ssb Single-stranded DNA-binding protein, Pseudomonas aeruginosa

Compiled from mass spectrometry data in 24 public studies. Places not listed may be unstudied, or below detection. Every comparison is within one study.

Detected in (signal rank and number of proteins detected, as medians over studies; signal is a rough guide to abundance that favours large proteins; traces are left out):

- cultured cells (Pseudomonas aeruginosa with Pseudomonas phage WCHPA-P1); #91 of 3400 (1 study)
- intracellular in epithelial cells (Pseudomonas aeruginosa with Homo sapiens); #150 of 4200 (1 study)
- cultured cells (Pseudomonas aeruginosa with Pseudomonas phage phiKZ); #190 of 3000 (2 studies, 160 to 220)
- cultured cells; #200 of 2700 (17 studies, middle half 130 to 360)
- pellicle biofilm; #390 of 1800 (1 study)
- cultured cells (Pseudomonas aeruginosa with Achromobacter xylosoxidans); #310 of 840 (1 study)

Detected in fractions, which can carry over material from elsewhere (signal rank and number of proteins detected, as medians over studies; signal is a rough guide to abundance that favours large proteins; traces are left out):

- cultured cells, extracellular vesicles; #100 of 1800 (1 study)
- cultured cells, soluble fraction; #160 of 2200 (1 study)
- cultured cells, membranes; #320 of 3600 (1 study)

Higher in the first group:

- SsoPox W263I lactonase vs inactive SsoPox 5A8 [Pseudomonas aeruginosa PA14 cultures]: 1.9x (n=4)
- SsoPox W263I plus GcL lactonases vs inactive SsoPox 5A8 [Pseudomonas aeruginosa PA14 cultures]: 2.3x (n=4)
- nutrient-replete growth vs 48 h nitrogen starvation [Pseudomonas aeruginosa UCBPP-PA14 cells in MOPS minimal medium]: 2.2x (n=4)
- 10 µM D3 vs DMSO [Pseudomonas aeruginosa PAO1 cells]: 2.2x (n=4)

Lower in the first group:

- oxaborole-resistant mutant 7 vs wild type [Pseudomonas aeruginosa cultured in LB medium to early stationary phase]: 1.5x (n=4)

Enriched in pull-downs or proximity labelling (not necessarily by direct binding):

- DXPS-ABP 1 adduct pull-down vs biotin control [pull-downs from Pseudomonas aeruginosa PAO1 lysate with immobilized DXPS-ABP 1 adducts]: 2.1x (n=3, technical repeats)